Kmt2e – Inactive histone-lysine N-methyltransferase 2E in Mus musculus

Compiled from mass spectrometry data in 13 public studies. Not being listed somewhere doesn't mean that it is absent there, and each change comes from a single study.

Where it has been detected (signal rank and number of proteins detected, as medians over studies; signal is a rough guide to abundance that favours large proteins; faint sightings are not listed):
* gonadal adipose tissue	no. 2700 of 6400 (1 study)
* stomach	no. 3000 of 7100 (1 study)
* subcutaneous white adipose tissue	no. 3000 of 6100 (1 study)
* naive CD4+ T cells	no. 2700 of 4200 (2 studies, 2300 to 3000)
* large intestine	no. 4200 of 7300 (1 study)
* CD4+ T cells	no. 4300 of 7100 (1 study)
* glomeruli	no. 6500 of 9700 (1 study)

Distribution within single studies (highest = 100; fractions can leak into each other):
* heart 100, liver 34, gonadal adipose tissue 26, stomach 25, down to large intestine 14

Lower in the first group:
* primary B cells from mouse lymph nodes; activated vs naive: 2.4x (n=3)
* CD19+ B cells sorted from lymph nodes of adult C57BL/6 mice; LPS and IL-4 (24 h) vs naive: 2.4x (n=3)
* splenic CD23+ B cells from mice, purified and stimulated in vitro; TLR9 ligand added vs none, in wild-type B cells stimulated with anti-IgM and anti-CD40: 1.4x (n=4)
* B cells purified from lymph nodes of adult C57BL/6 mice; anti-CD40 (40 h) vs naive: 6.7x (n=3)
* B cells purified from lymph nodes of adult C57BL/6 mice; anti-CD40 + IL-4 (40 h) vs naive: 5.6x (n=3)
* B cells purified from lymph nodes of adult C57BL/6 mice; anti-IgM + anti-CD40 + IL-4 (40 h) vs naive: 6.9x (n=3)
* B cells purified from lymph nodes of adult C57BL/6 mice; anti-IgM + IL-4 (40 h) vs naive: 5.4x (n=3)
* primary CD4+ T cells from mice transduced with an empty vector; CD3/CD28 activation for 24 h vs non-stimulated, empty vector: 1.9x (n=4)
* in vitro polarised CD4+ T cells from spleen and lymph nodes of mice; pathogenic Th2 (TSLP + anti-GITR) vs classical Th2 polarisation, in HDAC1 knockout cells: 1.3x (n=4)
* in vitro-expanded IL-17-producing γδ T cells from mouse lymph nodes; IL-1β and IL-23 (psoriatic) vs IL-7 alone (homeostatic): 1.5x (n=12)

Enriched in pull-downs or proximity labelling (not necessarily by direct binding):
* streptavidin pull-downs from mouse gastruloids expressing a p300 proximity-labelling fusion; biotin-labelled p300 proximity pull-down vs no-biotin control: quantified only in Plus biotin (n=3)

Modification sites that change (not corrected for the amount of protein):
* S1364 phosphorylation (Q3UG20): mouse Ba/F3 pro-B cells expressing JAK2 V617F; Ybx1 shRNA knockdown vs non-targeting shRNA: 1.6x lower (n=4)
* S837 phosphorylation (Q3UG20): ULK1/ULK2 double knockout mouse embryonic fibroblasts; HBSS starvation (1 h) vs fed DMEM, in ULK1-re-expressing cells: 2.2x higher (n=5)